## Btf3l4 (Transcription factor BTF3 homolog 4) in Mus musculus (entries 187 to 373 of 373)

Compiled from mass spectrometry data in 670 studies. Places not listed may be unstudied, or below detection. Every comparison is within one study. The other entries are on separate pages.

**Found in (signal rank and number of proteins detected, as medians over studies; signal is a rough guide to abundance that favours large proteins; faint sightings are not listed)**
- sublingual gland — no. 1600 of 3900 (1 study)
- AML12 cells — no. 1600 of 4100 (3 studies, 1500 to 1700)
- intestinal organoids — no. 1700 of 4600 (3 studies, 1000 to 2200)
- calvaria — no. 1700 of 4600 (1 study)
- splenic red pulp macrophages — no. 2100 of 6400 (1 study)
- reprogrammed hepatocytes — no. 1600 of 3800 (1 study)
- spleen B cells — no. 2000 of 5900 (2 studies)
- LSK hematopoietic stem and progenitor cells — no. 1000 of 1500 (1 study)
- lung tumor — no. 1900 of 5000 (2 studies, 1800 to 1900)
- hippocampus — no. 1800 of 4400 (35 studies, middle half 1100 to 2400)
- cecal submucosal edema — no. 1200 of 2100 (1 study)
- full-grown oocytes — no. 1500 of 3200 (2 studies, 300 to 2700)
- mesangial cells — no. 1600 of 3500 (1 study)
- cultured hippocampal neurons — no. 1800 of 4400 (1 study)
- striatum — no. 2100 of 5700 (7 studies, 1300 to 5000)
- alveolar macrophages — no. 1700 of 4000 (1 study)
- tendon — no. 1600 of 3600 (1 study)
- gastruloids — no. 1900 of 5000 (1 study)
- astrocytes — no. 2300 of 6800 (2 studies, 1100 to 3500)
- spinal cord — no. 1600 of 3300 (3 studies, 820 to 1800)
- colon — no. 2000 of 4800 (7 studies, 1000 to 3200)
- Pfa1 embryonic fibroblasts — no. 1500 of 2800 (1 study)
- kidney medullary cells — no. 1900 of 4200 (1 study)
- EpH4 cells — no. 1200 of 1800 (1 study)
- fibroblasts — no. 2300 of 6400 (2 studies, 980 to 3700)
- T cells — no. 2400 of 6800 (2 studies)
- KP-1 cells — no. 1800 of 3600 (1 study)
- sciatic nerve — no. 2200 of 5500 (6 studies, 990 to 3400)
- preosteoclasts — no. 2200 of 5600 (1 study)
- hippocampal neurons — no. 2700 of 8000 (1 study)
- bone marrow neutrophils — no. 1900 of 4000 (3 studies, 1300 to 2000)
- cortical thymic epithelial cells — no. 1700 of 2900 (1 study)
- ML-1 cells — no. 2600 of 7000 (1 study)
- forebrain — no. 2100 of 4700 (2 studies, 1200 to 3000)
- Hoxb8-derived neutrophils — no. 1900 of 3900 (1 study)
- nucleus accumbens — no. 2300 of 5400 (1 study)
- aortic root — no. 1500 of 2400 (1 study)
- mixed forebrain culture — no. 1800 of 3300 (1 study)
- J774A.1 cells — no. 2400 of 5900 (1 study)
- cecum — no. 2000 of 4200 (1 study)
- Purkinje cells — no. 1600 of 2600 (1 study)
- muscle — no. 1900 of 3500 (1 study)
- back skin — no. 1900 of 3600 (1 study)
- posterior presomitic mesoderm — no. 2700 of 7400 (1 study)
- MPC3 cells — no. 1600 of 2500 (1 study)
- glomerular endothelial cells — no. 2000 of 4000 (1 study)
- spinal cord macrophages — no. 2900 of 8400 (1 study)
- blood basophils — no. 2000 of 3700 (1 study)
- lineage-negative bone marrow cells — no. 2000 of 4000 (1 study)
- cytotoxic T cells — no. 2600 of 6600 (5 studies, 2600 to 3600)
- alveolar type 2 cells — no. 2000 of 3700 (1 study)
- somites — no. 2900 of 7500 (1 study)
- bone marrow monocytes — no. 2200 of 4100 (1 study)
- blood plasma — no. 1700 of 2400 (1 study)
- IMG microglial cells — no. 3000 of 7700 (2 studies, 1700 to 4300)
- jejunum — no. 3000 of 7600 (2 studies, 2200 to 3700)
- anterior presomitic mesoderm — no. 3000 of 7500 (1 study)
- podocytes — no. 2600 of 5500 (2 studies, 1600 to 3500)
- Y1 cells — no. 2000 of 3400 (1 study)
- thalamus — no. 3300 of 8800 (1 study)
- corpus callosum — no. 2500 of 5100 (2 studies, 1600 to 3500)
- immortalized macrophages — no. 2100 of 3400 (2 studies, 1000 to 3200)
- B16 cells — no. 2700 of 5600 (1 study)
- spleen T cells — no. 2100 of 3300 (1 study)
- ventral tegmental area — no. 2000 of 3200 (1 study)
- macrophages — no. 2700 of 5500 (2 studies, 2200 to 3100)
- γδT17 cells — no. 2800 of 6100 (1 study)
- LLC cells — no. 2700 of 5500 (1 study)
- MutuDC cells — no. 2900 of 6400 (1 study)
- prefrontal cortex — no. 2900 of 6200 (3 studies, 2700 to 3200)
- diaphragm — no. 2900 of 6100 (1 study)
- Th2 cells — no. 3200 of 7100 (1 study)
- primary neurons — no. 3700 of 9200 (1 study)
- N9 microglia — no. 3100 of 6300 (1 study)
- iKras PDAC cells — no. 2800 of 5100 (1 study)
- colon epithelial cells — no. 3000 of 5800 (4 studies, 1100 to 3200)
- peritoneal mast cells — no. 2700 of 4700 (1 study)
- liver sinusoidal endothelial cells — no. 3200 of 6500 (1 study)
- naive CD8+ T cells — no. 2700 of 4700 (2 studies, 2200 to 3300)
- E0771 cells — no. 3100 of 6000 (1 study)
- small intestine — no. 3200 of 6000 (2 studies, 2900 to 3500)
- Th17 cells — no. 2900 of 4600 (2 studies, 1700 to 4100)
- lymph node T cells — no. 3700 of 7000 (1 study)
- MH22a cells — no. 3600 of 6300 (1 study)
- midbrain — no. 3200 of 5100 (1 study)
- intestinal epithelial cells — no. 4000 of 7300 (1 study)
- NSC-34 cells — no. 3800 of 6300 (1 study)
- activated splenocytes — no. 3500 of 5000 (1 study)
- glomeruli — no. 5100 of 9700 (1 study)
- B cells — no. 4000 of 6000 (3 studies, 2400 to 4300)
- mini-oocytes — no. 4100 of 6000 (1 study)
- MIN6 cells — no. 5000 of 8300 (1 study)
- large intestine — no. 5000 of 7300 (1 study)

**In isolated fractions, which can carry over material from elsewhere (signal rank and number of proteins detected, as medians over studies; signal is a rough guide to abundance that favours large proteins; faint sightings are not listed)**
- MC3T3-E1 cells, matrix vesicles — no. 58 of 1600 (1 study)
- kidney, nuclear extract — no. 210 of 7200 (1 study)
- liver, nuclear extract — no. 260 of 6500 (1 study)
- cortical neuron soma, soma — no. 400 of 5800 (1 study)
- dental epithelium, nucleus — no. 240 of 2000 (1 study)
- frontal cortex, synaptosomes — no. 360 of 3000 (1 study)
- lung, nuclear extract — no. 590 of 7400 (1 study)
- iKras PDAC cells, OOPS organic phase — no. 370 of 2600 (1 study)
- embryonic stem cells, nucleus — no. 760 of 5400 (2 studies, 670 to 840)
- blood plasma, extracellular vesicles — no. 410 of 1500 (1 study)
- hippocampus, cytosol — no. 1000 of 7800 (1 study)
- cerebral cortex, cytosol — no. 1100 of 8200 (1 study)
- bone marrow, cytoplasm — no. 1100 of 7300 (1 study)
- C2C12 cells, cytoplasm — no. 1100 of 6900 (1 study)
- brain microvessels, microvascular fragments — no. 1300 of 9100 (1 study)
- skeletal muscle, soluble fraction — no. 800 of 3100 (1 study)
- mesothelial cells, cytosol — no. 980 of 4200 (1 study)
- retina photoreceptor segments, photoreceptor segments — no. 840 of 3000 (1 study)
- astrocytes, culture medium — no. 900 of 3400 (1 study)
- brown adipocytes, mitochondria — no. 880 of 3200 (1 study)
- liver, membranes — no. 930 of 3500 (1 study)
- bone marrow neutrophils, neutrophil extracellular traps (Mus musculus with SFTS virus) — no. 1100 of 4200 (1 study)
- bone marrow neutrophils, neutrophil extracellular traps — no. 1100 of 4600 (1 study)
- pancreas, soluble fraction — no. 1100 of 4000 (1 study)
- heart left ventricle, soluble fraction — no. 1400 of 5500 (1 study)
- small intestinal epithelial cells, cytosol — no. 1400 of 4900 (1 study)
- gonadal white adipocytes, culture medium — no. 2000 of 6900 (1 study)

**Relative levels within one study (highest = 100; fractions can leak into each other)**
- liver 100, kidney 79, brain 56
- late 1-cell embryo 100, late 2-cell embryo 97, 4-cell embryo 86, MII oocytes 83, down to blastocyst 39
- skeletal muscle 100, muscle-tendon junction 83, tendon 33
- liver 100, kidney 81, brain 50
- kidney 100, liver 75, small intestine 55, heart 51, down to lung 12
- dorsal root ganglion 100, paw skin 48, dorsal spinal cord 43, sciatic nerve 19
- fractions of neural stem cells: cytosol 100, whole 78, nucleus 12
- fractions of 4T1 cells: 2800 g pellet 100, large extracellular vesicles 58, small extracellular vesicles 33, blebbisomes 19, down to motile vesicles 6

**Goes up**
- secreted proteins in concentrated culture supernatant of mouse 9091 pancreatic cancer cells; trametinib plus nintedanib (3 days) vs untreated: 2.3-fold (n=3)
- secreted proteins in concentrated culture supernatant of mouse 9091 pancreatic cancer cells; trametinib plus nintedanib (7 days) vs untreated: 2.3-fold (n=3)
- primary B cells from mouse lymph nodes, activated in culture; LPS + IL-4 stimulation vs naive: 4.5-fold (n=3)
- primary B cells from mouse lymph nodes; activated vs naive: 1.7-fold (n=3)
- cochleae of male BALB/c mice vs cochleae of adult male BALB/c mice; neonatal vs normal-hearing adult: 2.6-fold (n=3)
- heart tissue of mice; heterozygous Chchd10 mutant knock-in vs wild type: 1.6-fold (n=4)
- hippocampus of adult mice; type 2 diabetes (DMSO vehicle) vs healthy control: 1.7-fold (n=4)
- mitochondria isolated from liver of adult C3H/HeJ mice; DEN-induced tumor vs nontumor tissue of DEN-treated mice: 2.5-fold (n=9)
- liver of male C57BL/6 mice; NPLC0393 vs no NPLC0393, both with CCl4: 1.3-fold (n=3)
- livers of adult female mice after 24 h fasting; hepatocyte Tsc1 knockout with RagA GTP vs wild type: 1.3-fold (n=4)
- sperm from the cauda epididymis of 8-week-old male mice; Tmem232 knockout vs wild type: 1.9-fold (n=3)
- subcutaneous white adipose tissue of male C57BL/6J mice; cold (5 °C) vs thermoneutral (30 °C), 3 weeks: 2.3-fold (n=5)
- superior mesenteric artery of 14-week-old mice; smooth muscle-specific LRP1 knockout vs wild type: 1.5-fold (n=4)
- white adipose tissue of mice; 5% protein vs 20% protein diet, both high-carbohydrate, wild type: 1.7-fold (n=4)

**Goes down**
- bone marrow-derived macrophages from mice; LPS (24 h) vs untreated, wild type: 4.1-fold (n=3)
- bone marrow-derived macrophages from mice; LPS (48 h) vs untreated, wild type: 4.6-fold (n=3)
- sorted CD45-intermediate B220-intermediate IgM-negative pro- and pre-B cell precursors from bone marrow of mice; leukemia with homozygous mutant IL7R vs control pro/pre-B cells: 1.8-fold (n=3)
- brain of C57BL/6J mice; 4 weeks vs 1 week of age: 1.7-fold (n=9)
- interscapular brown adipose tissue of mice; high-fat diet vs normal chow diet: 1.4-fold (n=4)
- primary CD4+ T cells from mice transduced with an empty vector; CD3/CD28 activation for 48 h vs non-stimulated, empty vector: 2.1-fold (n=4)
- EpCAM+ colonic epithelial cells sorted from distal colon of C57BL/6 mice; wild-type C. rodentium-attached cells (6 dpi) vs uninfected: 1.8-fold (n=3)
- EpCAM+ colonic epithelial cells sorted from distal colon of C57BL/6 mice; CRM12 C. rodentium-attached cells (6 dpi) vs uninfected: 2.4-fold (n=3)
- cultured mouse cells with wild-type ZNG1; Beng50 vs untreated, wild-type cells: 2-fold (n=4)
- mouse embryonic fibroblasts and early iPSC colonies during reprogramming with Yamanaka factors; CYLD-deficient vs wild-type, day 3 of reprogramming: 1.8-fold (n=3)
- mouse embryonic fibroblasts and early iPSC colonies during reprogramming with Yamanaka factors; CYLD-deficient vs wild-type, day 4 of reprogramming: 2.3-fold (n=3)
- cranial motor neurons induced from mouse embryonic stem cells; cyclopiazonic acid (36 h) vs untreated: 1.7-fold (n=2)
- neutrophils differentiated from mouse Hoxb8 cells for 4 days vs mouse Hoxb8 cell-derived progenitors, before differentiation; day 4 neutrophils vs day 0 progenitors, control cells: 2.1-fold (n=3)
- immortalized mouse macrophages (wild type); LPS (6 h) vs untreated: 3-fold (n=3)
- mini-gut organoids grown from mouse Lgr5+ intestinal stem cells in Matrigel; differentiated enterocyte-like state (Wnt inhibition with IWP-2) vs crypt-like state (Wnt stimulation with CHIR99021): 1.6-fold (n=3)
- mini-gut organoids grown in Matrigel from mouse Lgr5+ intestinal stem cells; differentiated (Wnt inhibition, IWP-2) vs crypt-like (Wnt stimulation, CHIR99021): 1.6-fold (n=3)
- matrix vesicles isolated from extracellular matrix of MC3T3-E1 mouse osteoblast cultures; day 21 vs day 7 of osteogenic differentiation: 12-fold (n=3)
- mouse embryonic fibroblast (MEF) cells; osmotic stress (sucrose 450 mosm/L, 24 h) vs control medium, both mock transfected: 1.9-fold (n=5)
- oocyte-like cells (mini-oocytes) induced in culture from mouse embryonic stem cells vs fully grown oocytes collected from ovaries of mice; 4F mini-oocytes (day 21) vs in vivo fully grown oocytes: 2.1-fold (n=3)
- oocyte-like cells (mini-oocytes) induced in culture from mouse embryonic stem cells vs fully grown oocytes collected from ovaries of mice; 8F mini-oocytes (day 21) vs in vivo fully grown oocytes: 2.1-fold (n=3)
- primary hepatocytes isolated from liver of adult male C57BL/6NTac mice and 2D-cultured vs liver of adult male C57BL/6NTac mice; 24 h 2D culture of primary hepatocytes vs whole liver: 2.6-fold (n=8)

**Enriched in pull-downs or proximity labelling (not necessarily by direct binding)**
- BioID streptavidin pull-downs from cultured mouse cortical neurons; SNCA BioID pull-down vs luciferase BioID control: 3.2-fold (n=3)
- streptavidin pull-downs from mouse embryonic stem cells; ADNP-Avi-3xFLAG pull-down vs untagged control: 3.4-fold (n=3)

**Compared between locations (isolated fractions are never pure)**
- extracellular vesicles from mouse 4T1 breast cancer cells; MoVes vs small EVs: 4.9-fold lower (n=3)
- extracellular vesicles from mouse 4T1 breast cancer cells; MoVes vs large EVs: 11-fold lower (n=3)
- Mus musculus; brain capillary fraction vs whole brain lysate: 1.7-fold lower (n=4)
- Mus musculus; dorsal spinal cord vs dorsal root ganglia: 2.3-fold lower (n=6)
- Mus musculus; kidney vs brain: 1.4-fold higher (n=2)
- Mus musculus; kidney vs brain: 1.6-fold higher (n=2)
- Mus musculus; abscess vs cortex, 4 days post infection: quantified only in Cortex 4 dpi (n=3)
- Mus musculus; liver vs brain: 1.8-fold higher (n=2)
- Mus musculus; liver vs brain: 2-fold higher (n=2)
- Mus musculus nuclear extract; lung vs liver, ZT7: 2-fold lower (n=3)
- mouse neural stem cells; nucleus vs whole cell input: 6.1-fold lower (n=4)
- mouse neural stem cells; nucleus vs cytosol: 8-fold lower (n=4)
- Mus musculus; preCFU-E vs preMegE, both wild type: 1.8-fold lower (n=3)
- Mus musculus; outer nuclear layer vs photoreceptor segments, in control mice: 2.5-fold lower (n=6)
- soleus muscle of mice, dissected into parts; tendon vs central muscle: 2.8-fold lower (n=4)
- soleus muscle of mice, dissected into parts; tendon vs muscle-tendon junction: 2.4-fold lower (n=4)
- Mus musculus; thymus vs spleen: 2.4-fold higher (n=3)

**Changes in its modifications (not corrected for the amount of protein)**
- S109 phosphorylation (Q9CQH7): mouse 3T3-L1 adipocytes differentiated in culture; dexamethasone vs untreated, both insulin-stimulated: 2.6-fold higher (n=4)
- S109 phosphorylation (Q9CQH7): mouse 3T3-L1 adipocytes differentiated in culture; dexamethasone vs untreated, both unstimulated: 5.4-fold higher (n=4)
- S109 phosphorylation (Q9CQH7): mouse 3T3-L1 adipocytes differentiated in culture; antimycin A vs untreated, both unstimulated: 4.6-fold higher (n=4)
- S153 phosphorylation (Q9CQH7): mouse 3T3-L1 adipocytes differentiated in culture; dexamethasone vs untreated, both insulin-stimulated: 1.7-fold higher (n=4)
- S153 phosphorylation (Q9CQH7): mouse 3T3-L1 adipocytes differentiated in culture; dexamethasone vs untreated, both unstimulated: 2.1-fold higher (n=4)